serp FI03450p in Drosophila melanogaster

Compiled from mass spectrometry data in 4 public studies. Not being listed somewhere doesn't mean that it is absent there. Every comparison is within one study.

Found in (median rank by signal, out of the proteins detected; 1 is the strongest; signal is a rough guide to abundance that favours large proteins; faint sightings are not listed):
- prepupa [no. 820 of 6900 (1 study)]
- larva [no. 920 of 5100 (2 studies, 860 to 990)]
- head [no. 1100 of 4600 (2 studies, 770 to 1400)]

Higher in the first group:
- heterozygous atg2 mutation vs mtDNA mutator alone [whole third instar Drosophila melanogaster larvae]: 2.3x (n=4)
- heterozygous dilp1 mutation vs mtDNA mutator alone [whole third instar Drosophila melanogaster larvae]: 2.1x (n=4)
- heterozygous tim14 mutation vs mtDNA mutator alone [whole third instar Drosophila melanogaster larvae]: 2x (n=4)

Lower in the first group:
- Lsp2 knockdown vs control [Drosophila melanogaster prepupae]: 1.5x (n=6)